EEF1D Elongation factor 1-delta, Oryctolagus cuniculus

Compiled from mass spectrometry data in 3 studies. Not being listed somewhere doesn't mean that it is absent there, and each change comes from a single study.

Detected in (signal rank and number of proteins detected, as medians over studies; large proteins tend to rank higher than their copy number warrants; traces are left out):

- adipose-derived mesenchymal stem cells [#240 of 1800 (1 study)]
- heart left ventricle [#540 of 4300 (1 study)]

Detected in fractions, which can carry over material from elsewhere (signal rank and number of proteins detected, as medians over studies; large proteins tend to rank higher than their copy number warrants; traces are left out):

- brain, extracellular vesicles [#430 of 1600 (1 study)]